# Bos taurus COPS4 – COP9 signalosome complex subunit 4 [Q3SZA0]

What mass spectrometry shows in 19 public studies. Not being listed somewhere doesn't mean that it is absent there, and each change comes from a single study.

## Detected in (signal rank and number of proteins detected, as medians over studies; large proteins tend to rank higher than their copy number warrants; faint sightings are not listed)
  arcuate nucleus: rank 470 of 4300 (1 study)
  8-12 cell embryo: rank 290 of 1600 (1 study)
  kidney: rank 680 of 5200 (1 study)
  submandibular gland: rank 580 of 3100 (1 study)
  skeletal muscle: rank 380 of 940 (1 study)
  4-6 cell embryo: rank 520 of 1600 (1 study)
  embryo: rank 550 of 1700 (1 study)
  testis: rank 970 of 4400 (1 study)
  cerebral cortex: rank 520 of 1200 (1 study)
  anterior pituitary: rank 930 of 3800 (1 study)
  rumen epithelium: rank 870 of 3000 (1 study)
  oocytes: rank 490 of 840 (1 study)
  blastocyst: rank 830 of 2200 (2 studies, 640 to 1000)
  granulosa cells: rank 1200 of 4100 (1 study)
  sperm: rank 1000 of 2500 (1 study)
  MDBK cells: rank 1200 of 3100 (1 study)
  MDBK cells (Bos taurus with Caprine alphaherpesvirus 1): rank 1200 of 3100 (1 study)
  corpus luteum: rank 940 of 1700 (1 study)
  cumulus cells: rank 1300 of 2100 (1 study)

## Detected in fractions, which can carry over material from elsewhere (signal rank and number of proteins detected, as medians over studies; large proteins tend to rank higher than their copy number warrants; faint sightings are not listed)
  uterine fluid, extracellular vesicles: rank 260 of 2100 (1 study)
  oviduct, decellularized extracellular matrix: rank 680 of 2500 (1 study)